# hpc2 – Histone promoter control protein 2, Schizosaccharomyces pombe

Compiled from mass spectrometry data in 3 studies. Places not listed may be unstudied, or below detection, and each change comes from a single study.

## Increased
Schizosaccharomyces pombe whole-cell lysates; phosphate-free medium for 24 h vs before starvation: 1.4x

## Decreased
culture medium of Schizosaccharomyces pombe cells grown in defined synthetic medium for 12 h; phosphate starvation for 12 h vs phosphate-replete medium: 2.3x (n=3)

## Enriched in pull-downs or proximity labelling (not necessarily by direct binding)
anti-GFP pull-downs of MNase-solubilized chromatin from fission yeast cells; GFP-CENP-A (Cnp1) pull-down vs untagged control: quantified only in GFP-CENP-A bait (n=4)
anti-GFP pull-downs from fission yeast cells; Hap2-GFP pull-down vs untagged control: quantified only in Hap2-GFP bait (n=3)
anti-HA pull-downs from fission yeast cells; Ino80-3HA pull-down vs untagged control: quantified only in Ino80-HA bait (n=3)